== WPP domain-interacting tail-anchored protein 1 (WIT1) in Arabidopsis thaliana ==

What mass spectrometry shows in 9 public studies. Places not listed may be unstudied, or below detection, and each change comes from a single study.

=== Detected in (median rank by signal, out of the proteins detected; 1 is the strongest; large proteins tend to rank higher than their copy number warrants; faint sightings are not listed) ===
- cell suspension culture; #2600 of 4800 (1 study)
- seedling; #2800 of 4900 (3 studies, 2000 to 3100)
- seed; #3900 of 7800 (1 study)
- whole plant; #5400 of 10000 (1 study)

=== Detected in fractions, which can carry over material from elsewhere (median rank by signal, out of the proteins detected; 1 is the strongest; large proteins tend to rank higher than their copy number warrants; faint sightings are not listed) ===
- leaf nuclei, nuclear extract; #430 of 1600 (1 study)

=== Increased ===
- nitrogen starvation vs control with nitrogen, in Arabidopsis thaliana Col-0 plants: 2.3× (n=4)

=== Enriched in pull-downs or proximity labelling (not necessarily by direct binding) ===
- CASP1-TurboID vs plasma membrane TurboID (SYP122), in streptavidin pull-downs from roots of Arabidopsis thaliana seedlings fed biotin: quantified only in CASP1-TurboID (n=3)